Trypanosoma cruzi C4B63_2g50, Putative RNA-binding protein [A0A2V2W488]

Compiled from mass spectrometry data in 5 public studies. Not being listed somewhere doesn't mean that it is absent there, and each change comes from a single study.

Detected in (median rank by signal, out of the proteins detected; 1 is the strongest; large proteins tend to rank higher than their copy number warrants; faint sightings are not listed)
- trypomastigotes	rank 340 of 2300 (1 study)
- cultured cells	rank 730 of 3200 (1 study)
- cultured cells (Trypanosoma cruzi with Rattus norvegicus)	rank 780 of 3100 (1 study)

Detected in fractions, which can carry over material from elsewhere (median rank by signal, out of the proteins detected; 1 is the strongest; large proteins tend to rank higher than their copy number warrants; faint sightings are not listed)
- cultured cells, soluble fraction	rank 300 of 2000 (1 study)

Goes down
- Trypanosoma cruzi Sylvio X10 metacyclic trypomastigotes purified from culture vs Trypanosoma cruzi Sylvio X10 epimastigotes from axenic culture; metacyclic trypomastigotes vs epimastigotes: 1.5-fold (n=4)
- Trypanosoma cruzi Sylvio X10 cell culture-derived trypomastigotes from infected H9-C2 cardiomyocyte cultures vs Trypanosoma cruzi Sylvio X10 epimastigotes from axenic culture; cell-derived trypomastigotes vs epimastigotes: 1.4-fold (n=4)

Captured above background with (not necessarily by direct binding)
- anti-GFP pull-downs from cytoplasmic lysates of Trypanosoma cruzi Dm28c epimastigotes; XRNA-GFP pull-down vs GFP alone: 6.3-fold (n=3)
- anti-GFP pull-downs from cytoplasmic lysates of Trypanosoma cruzi Dm28c epimastigotes; XRNA-GFP pull-down vs GFP alone, both in heat-shocked cells: 12-fold (n=3)
- tag pull-downs from Trypanosoma cruzi Dm28c epimastigotes expressing GFP-tagged proteins; eIF4E3-GFP pull-down vs GFP alone, nutritional stress: 3.7-fold (n=3)